Homo sapiens AP5Z1 (AP-5 complex subunit zeta-1)

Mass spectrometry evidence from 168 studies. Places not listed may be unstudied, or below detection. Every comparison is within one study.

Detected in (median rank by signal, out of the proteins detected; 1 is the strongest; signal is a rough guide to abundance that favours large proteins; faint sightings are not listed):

iPSC-derived macrophages: rank 2400 of 7200 (2 studies, 2200 to 2600)
NCI-H2030 cells: rank 2300 of 6200 (1 study)
K029A cells: rank 2600 of 6600 (1 study)
LM2 cells: rank 2800 of 7400 (1 study)
monocyte-derived macrophages: rank 2600 of 5800 (2 studies, 2500 to 2600)
OCI-Ly1 cells: rank 3100 of 7900 (1 study)
RC-K8 cells: rank 3200 of 7800 (1 study)
PANC-1 cells: rank 3200 of 8200 (2 studies, 2700 to 3700)
MDA-MB-468 cells: rank 3800 of 11000 (1 study)
iPSC-derived microglia: rank 3100 of 6700 (2 studies, 2600 to 3600)
valve interstitial cells: rank 3400 of 7600 (1 study)
heart left ventricle: rank 2900 of 5500 (1 study)
breast tumor: rank 3300 of 6700 (1 study)
SK-MEL-28 cells: rank 4300 of 11000 (1 study)
peripheral blood leukemia cells: rank 3100 of 5500 (1 study)
bone marrow stromal stem cells: rank 2600 of 3700 (1 study)
HepG2 cells: rank 3700 of 7300 (3 studies, 640 to 6600)
NALM-6 cells: rank 3900 of 8100 (1 study)
MRC-5 cells (Homo sapiens with Simian adenovirus Y25 with Severe acute respiratory syndrome coronavirus 2): rank 3400 of 5900 (1 study)
MRC-5 cells: rank 3400 of 5900 (1 study)
1321N1 cells: rank 4600 of 11000 (1 study)
bronchoalveolar lavage fluid: rank 3000 of 4600 (1 study)
SW480 cells: rank 4200 of 8500 (3 studies, 2800 to 5000)
LS180 cells: rank 4700 of 11000 (1 study)
HFFF-TERT fibroblasts (Homo sapiens with Human betaherpesvirus 5): rank 3600 of 6200 (1 study)
iPSC-derived astrocytes (Homo sapiens with JC polyomavirus): rank 4000 of 7600 (1 study)
TEX cells: rank 3800 of 6800 (1 study)
kidney tubular epithelial cells: rank 4500 of 9200 (1 study)
DAOY cells: rank 4000 of 7000 (1 study)
cortical organoids: rank 3300 of 4800 (1 study)
SK-BR-3 cells: rank 3600 of 5600 (1 study)
skin fibroblasts: rank 4100 of 7300 (2 studies, 3900 to 4400)
Huh7 cells: rank 4800 of 9800 (3 studies, 4300 to 5100)
NCI-H1568 cells: rank 4100 of 7200 (1 study)
tonsil: rank 3400 of 5000 (1 study)
A549 cells: rank 4300 of 7800 (2 studies, 2900 to 5700)
differentiated neural progenitor cells: rank 3700 of 5900 (1 study)
THP-1 macrophages: rank 3900 of 6300 (2 studies, 3800 to 3900)
microglia: rank 4100 of 7200 (1 study)
JJN-3 cells: rank 4500 of 8400 (1 study)
HFFF-TERT fibroblasts (Homo sapiens with human cytomegalovirus): rank 3700 of 5800 (1 study)
T47D cells: rank 3900 of 6200 (2 studies, 3000 to 4700)
lentoid bodies: rank 4600 of 8700 (1 study)
blastocyst: rank 3800 of 5800 (1 study)
proximal tubular epithelial cells: rank 4000 of 6400 (1 study)
iPSC-derived endothelial cells: rank 4100 of 6700 (1 study)
D283 Med cells: rank 4900 of 9600 (1 study)
lymphoma cell lines: rank 4800 of 9100 (1 study)
induced pluripotent stem cells: rank 4600 of 8100 (3 studies, 3900 to 5600)
BT-20 cells: rank 4600 of 8100 (1 study)
cultured adipocytes: rank 4000 of 6000 (1 study)
MD55A3 cells: rank 4500 of 7700 (1 study)
skin organoid epidermis: rank 4300 of 7100 (1 study)
lung: rank 5100 of 9800 (2 studies, 4300 to 6000)
SaOS-2 cells: rank 4300 of 7000 (1 study)
THP-1 macrophages (Homo sapiens with Vaccinia virus): rank 4400 of 7200 (1 study)
blood outgrowth endothelial cells: rank 4800 of 8300 (1 study)
MDA-MB-231-LM2 cells: rank 3900 of 5600 (1 study)
THP-1 cells: rank 4000 of 5900 (1 study)
LS1034 cells: rank 4600 of 7900 (1 study)
pericytes (Homo sapiens with Human immunodeficiency virus 1 with Severe acute respiratory syndrome coronavirus 2): rank 4200 of 6500 (1 study)
patient-derived tumoroids: rank 4300 of 6600 (1 study)
hepatic stellate cells: rank 4200 of 6400 (1 study)
lung endothelial cells: rank 4800 of 8500 (1 study)
BT-474 cells: rank 4600 of 7700 (2 studies, 3400 to 5800)
ARPE-19 cells: rank 4800 of 8300 (1 study)
liver sinusoidal endothelial cells: rank 4400 of 6800 (1 study)
pancreas: rank 4200 of 6200 (1 study)
endothelial colony forming cells: rank 4900 of 8300 (1 study)
iPSC-derived retinal pigment epithelium: rank 4700 of 7600 (1 study)
MM.1S cells: rank 4700 of 7600 (2 studies, 4400 to 5000)
293T cells (Homo sapiens with Severe acute respiratory syndrome coronavirus 2): rank 4700 of 7600 (1 study)
Jurkat cells: rank 4900 of 8400 (2 studies, 4300 to 5600)
kidney endothelial cells: rank 5000 of 8500 (1 study)
Huh7 cells (Homo sapiens with Severe acute respiratory syndrome coronavirus 2): rank 4700 of 7600 (1 study)
RCC4 cells: rank 4300 of 6300 (1 study)
retinal pigment epithelium: rank 4600 of 7100 (1 study)
PC-3 cells: rank 4700 of 7600 (3 studies, 4100 to 4900)
HFFF-TERT fibroblasts: rank 4600 of 7000 (1 study)
HMy2.C1R cells: rank 4800 of 7700 (1 study)
cardiac endothelial cells: rank 5000 of 8400 (1 study)
embryoid bodies: rank 5400 of 9500 (1 study)
U1 cells (Homo sapiens with Human immunodeficiency virus 1): rank 4400 of 6400 (1 study)
NCI-H929 cells: rank 5100 of 8500 (1 study)
MIA PaCa-2 cells: rank 4600 of 7000 (3 studies, 4300 to 4800)
synovial membrane: rank 4600 of 7000 (1 study)
placenta barrier model: rank 4600 of 7000 (1 study)
LP-1 cells: rank 5000 of 8100 (1 study)
U2OS cells: rank 5100 of 8700 (3 studies, 5100 to 5900)
Mast97 cells: rank 5100 of 8700 (1 study)
U937 cells: rank 4400 of 6400 (3 studies, 2500 to 4700)
umbilical vein endothelial cells: rank 4500 of 6500 (1 study)
mesenchymal stem cells: rank 4600 of 6900 (2 studies, 4100 to 5100)
SW1463 cells: rank 5200 of 8600 (1 study)
liver endothelial cells: rank 5100 of 8400 (1 study)
H441 cells: rank 4900 of 7600 (1 study)
MDA-MB-231 cells: rank 5500 of 9500 (2 studies, 5400 to 5500)
T-ALL cells: rank 4900 of 7500 (1 study)
MCF7 cells: rank 5000 of 7800 (5 studies, 3500 to 5300)
aortic endothelial cells: rank 5300 of 8600 (1 study)
293T cells: rank 5000 of 7600 (1 study)
A375 cells: rank 5300 of 8600 (2 studies)
K562 cells: rank 5200 of 8100 (3 studies, 3800 to 5500)
HUVEC: rank 5300 of 8500 (3 studies, 3500 to 6000)
iPSC-derived neural cells: rank 5300 of 8300 (1 study)
MAST109 cells: rank 5400 of 8700 (1 study)
fibroblasts (Homo sapiens with Murine respirovirus): rank 5000 of 7300 (1 study)
WM239A cells: rank 4900 of 7200 (1 study)
KCNR cells: rank 5500 of 8700 (1 study)
brain endothelial cells: rank 5400 of 8500 (1 study)
SH-SY5Y cells: rank 5700 of 9400 (4 studies, 4900 to 6500)
SK-N-BE(2) cells: rank 5100 of 7600 (1 study)
Caco-2 cells (Homo sapiens with Severe acute respiratory syndrome coronavirus 2): rank 5100 of 7400 (1 study)
HT-29 cells: rank 5700 of 9100 (3 studies, 4500 to 6100)
HEK293T cells: rank 5900 of 9800 (2 studies, 5400 to 6400)
fibroblasts: rank 5100 of 7300 (1 study)
cultured cancer cells: rank 5500 of 8300 (1 study)
HEK293 cells: rank 6300 of 11000 (1 study)
MCF7 and T47D cells: rank 5200 of 7400 (1 study)
leukemic stem/progenitor cells: rank 5300 of 7800 (1 study)
embryonic stem cells: rank 5700 of 9000 (1 study)
iPSC-derived cardiomyocytes: rank 6400 of 11000 (1 study)
foreskin fibroblasts: rank 5800 of 9000 (1 study)
HT-1080 cells: rank 5800 of 8900 (1 study)
SNU-C5 cells (Homo sapiens with Escherichia coli): rank 5900 of 9100 (1 study)
HCT116 cells: rank 6200 of 9900 (2 studies, 5800 to 6600)
NCI-H660 cells: rank 6100 of 9500 (1 study)
prefrontal cortex: rank 5900 of 8500 (1 study)
LNCaP cells: rank 6200 of 8800 (1 study)
head and neck squamous cell carcinoma tumor: rank 6300 of 9200 (1 study)

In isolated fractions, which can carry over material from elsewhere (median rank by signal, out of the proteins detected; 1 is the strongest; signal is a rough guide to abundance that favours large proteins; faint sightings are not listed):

H1299 cells, nuclear inclusions: rank 740 of 3300 (1 study)

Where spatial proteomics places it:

cytosol: NCI-H1568 cells, NCI-H2009 cells, SGBS adipocytes, SGBS preadipocytes, iNeurons
nucleus: U2OS cells, Flp-In 293 cells

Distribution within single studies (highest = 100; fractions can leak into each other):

HCC1419 cells 100, T47D cells 83, MCF7 cells 72, BT-20 cells 71, down to HCC38 cells 47
SK-MEL-3 cells 100, G-361 cells 74, SK-MEL-1 cells 64, RPMI-7951 cells 64, down to A375 cells 42

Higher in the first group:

ITM2B knockdown vs control — migrasomes purified from human 786-O renal carcinoma cells — 1.8-fold (n=3)
adrenocortical tumour vs normal adrenal tissue — adrenal gland tissue from children — 1.6-fold (n=32)
48 h after BCR stimulation vs before stimulation — primary chronic lymphocytic leukemia B cells from peripheral blood of patients, cultured ex vivo — 2-fold (n=6)
Torin plus ATR inhibitor vs Torin alone — cultured human cells (FamC set) — 1.4-fold (n=4)
auxin-induced UPF1 depletion (12 h) vs DMSO — human HCT116 cells with auxin-inducible degron-tagged UPF1 — 2.2-fold (n=3)
auxin-induced UPF1 depletion (15 h) vs DMSO — human HCT116 cells with auxin-inducible degron-tagged UPF1 — 2.1-fold (n=5)
auxin-induced UPF1 depletion (18 h) vs DMSO — human HCT116 cells with auxin-inducible degron-tagged UPF1 — 2-fold (n=5)
auxin-induced UPF1 depletion (24 h) vs DMSO — human HCT116 cells with auxin-inducible degron-tagged UPF1 — 2-fold (n=4)
cycloheximide (100 µg/ml, 24 h) vs DMSO — human HEK293 cells — 1.3-fold (n=3)
MG132 (from 2 h after infection) vs no MG132, in vaccinia virus infection at 12 h — human HFFF-TERT fibroblasts — 1.6-fold (n=3)
elesclomol with CuCl2 vs vehicle (DMSO) — human HT-1080 fibrosarcoma cells — 1.5-fold (n=3)
passage 0 vs day 17 of differentiation — human induced pluripotent stem cells differentiated into keratinocytes in culture — 1.8-fold (n=5)
day 13 of differentiation vs day 0 iPSCs — human Ff-I01 iPSCs differentiated into hepatocyte-like cells in 2D culture — 1.9-fold (n=3)
day 17 of differentiation vs day 0 iPSCs — human Ff-I01 iPSCs differentiated into hepatocyte-like cells in 2D culture — 5.2-fold (n=2)
day 21 of differentiation vs day 0 iPSCs — human Ff-I01 iPSCs differentiated into hepatocyte-like cells in 2D culture — 6.5-fold (n=3)
apical-out suspension culture vs Matrigel culture, both in differentiation medium for 6 days — human jejunal enteroids derived from adult stem cells — 3.5-fold (n=4)
differentiation day 4 (96 h) vs proliferating myoblasts (day -1) — immortalized human KM155C25 skeletal muscle satellite cells — 1.4-fold (n=3)
TGF-β1 (10 days) vs untreated — human MCF10A cells — 1.9-fold (n=2)
palbociclib (7 days) vs DMSO, in serum-containing medium — human MDA-MB-231 breast cancer cells — 1.5-fold (n=2)
100 nM carfilzomib (4 h) vs DMSO — human OPM2 multiple myeloma cells — 1.4-fold (n=3)
PC3 prostate cancer cells vs benign RWPE-1 cells, both in MEM — human PC3 prostate cancer cells vs human RWPE-1 benign prostate epithelial cells — 2.2-fold (n=3)
day 8 vs day 0 of neuronal induction, 2D culture — human ReNcell neural stem cells differentiated into neurons — 1.5-fold (n=2)
day 18 vs day 0 of neuronal induction, 2D culture — human ReNcell neural stem cells differentiated into neurons — 1.5-fold (n=2)
day 8 vs day 0 of neuronal induction, 3D culture — human ReNcell neural stem cells differentiated into neurons — 1.7-fold (n=2)
day 18 vs day 0 of neuronal induction, 3D culture — human ReNcell neural stem cells differentiated into neurons — 1.6-fold (n=2)
differentiated vs undifferentiated, wild type — human SH-SY5Y neuroblastoma cells — 2-fold (n=3)
MPP8 knockout vs non-targeting control — human SK-N-BE2 neuroblastoma cells expressing Cas9 — quantified only in MPP8 knockout (n=3)
temozolomide for 6 days vs untreated — human U251 glioblastoma cells under continuous temozolomide treatment — 1.7-fold (n=5)

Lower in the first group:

BRAF-inhibitor-resistant A375R vs parental A375, both DMSO-treated — BRAF-inhibitor-resistant human A375R melanoma cells selected with PLX4032 vs human A375 melanoma cells — 1.7-fold (n=4)
STBD1 siRNA knockdown vs control siRNA — human clear cell renal cell carcinoma (ccRCC) cell line cells — 2.5-fold (n=3)
covalent PIN1 inhibitor CL71 vs DMSO — cultured human cells — 1.7-fold (n=2)
covalent PIN1 inhibitor CL74 vs DMSO — cultured human cells — 1.3-fold (n=2)
5 µM FRB44 vs untreated — patient-derived GNS166 glioma stem cells cultured as adherent neural stem cell cultures — 1.7-fold (n=4)
CB039 (24 h) vs DMSO — human HCT-116 colon cancer cells — 1.6-fold (n=4)
hypoxia (1% O2, 1 week) vs normoxia (21% O2) — human HEK293 wild-type cells — 1.5-fold (n=3)
chronic heat stress 39 °C for 4 days vs 37 °C, wild type — human HEK293T cells — 1.9-fold (n=3)
chronic heat stress 39 °C for 1 day vs 37 °C, Hsp90α knockout — human HEK293T cells — 1.6-fold (n=3)
chronic heat stress 39 °C for 4 days vs 37 °C, Hsp90α knockout — human HEK293T cells — 1.9-fold (n=3)
chronic heat stress 39 °C for 4 days vs 37 °C, Hsp90β knockout — human HEK293T cells — 1.6-fold (n=3)
NDUFB10 knockout vs wild type — human HEK293T cells — quantified only in wild type (n=3)
LYSET knockout vs wild type — lysosomes purified from human HEK293T cells — 2.8-fold (n=3)
follistatin vs untreated — human embryonic stem cell-derived skeletal muscle myotubes (GENEA016 line) differentiated in culture — 1.6-fold (n=3)
DMAG-17 (3 days) vs untreated — proliferative early-passage human IMR90 lung fibroblasts — 1.9-fold (n=3)
iPSC 201B7 vs parental dermal fibroblasts — human induced pluripotent stem cells 201B7 vs human dermal fibroblasts HDF1388 in culture — 1.5-fold (n=3)
chronic BRAF-inhibitor resistant vs parental, both DMSO-treated — human K029A melanoma cells — 1.7-fold (n=3)
LNCaP prostate cancer cells vs benign RWPE-1 cells, both in MEM — human LNCaP prostate cancer cells vs human RWPE-1 benign prostate epithelial cells — 1.8-fold (n=3)
JPH203 vs untreated — human MIA PaCa-2 pancreatic cancer cells — 1.3-fold (n=3)
500 nM brequinar (24 h) vs DMSO — human PaTu-8988T pancreatic cancer cells — 1.3-fold (n=3)
5 uM brequinar (24 h) vs DMSO — human PaTu-8988T pancreatic cancer cells — 1.9-fold (n=3)
MVA infection (12 h) vs mock-infected (12 h) — PMA-differentiated human THP-1 macrophages — 1.4-fold (n=2)
MVA infection with cytosine arabinoside (12 h) vs mock-infected (12 h) — PMA-differentiated human THP-1 macrophages — 1.3-fold (n=2)

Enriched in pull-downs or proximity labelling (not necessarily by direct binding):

FLAG-USP19 pull-down vs FLAG-MXRA8 pull-down — anti-FLAG pull-downs from human HEK293T cells — 7.5-fold (n=4)
StcE E447D pull-down vs unenriched lysate — StcE E447D mucin pull-downs from human K562 leukemia cell lysate vs human K562 leukemia cell lysate — 11-fold (n=3)
HA-tagged wild-type ClC-5 pull-down vs control pull-down — anti-HA pull-downs from human renal proximal tubule epithelial cells with CLCN5 deleted — 2.1-fold (n=3)
G3BP1-APEX vs NES-APEX pull-down, both with DMSO and arsenate stress — streptavidin pull-downs of APEX-biotinylated proteins from tetracycline-induced human U2OS cells under sodium arsenate stress — 2.5-fold (n=3)

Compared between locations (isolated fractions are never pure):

nucleus vs cytosol, resting cells — Homo sapiens CD4+ T cells — 2.9-fold lower (n=3)
membrane/organelle fraction vs cytosol, resting cells — Homo sapiens CD4+ T cells — 2.1-fold lower (n=3)
HUVECs vs iPSCs — Homo sapiens — 2.5-fold higher (n=3)